Nek6, Serine/threonine-protein kinase Nek6, Rattus norvegicus

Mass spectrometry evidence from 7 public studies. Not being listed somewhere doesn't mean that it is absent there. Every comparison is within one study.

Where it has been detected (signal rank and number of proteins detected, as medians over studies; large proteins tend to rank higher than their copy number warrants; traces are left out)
* cardiomyocytes: #3400 of 5500 (1 study)
* NR8383 cells: #3800 of 6000 (1 study)
* bone marrow mesenchymal stromal cells: #5100 of 7300 (1 study)

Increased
* bile acid diet (1% w/w, 10 days) vs control diet — colonic epithelial cells isolated from male Wistar Munich rats — 1.7× (n=5)
* NHE6 knockout vs wild type — hippocampus of young (1.5-month-old) male rats — 1.3× (n=7)
* NHE6 knockout vs wild type — hippocampus of 8.5-month-old male rats — 1.3× (n=7)
* 24 h after oleic acid vs before treatment — lung tissue of rats — 1.7× (n=3)

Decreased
* Torin1 vs untreated, Fam134a knockout — rat RCS chondrosarcoma cells — 1.8× (n=4)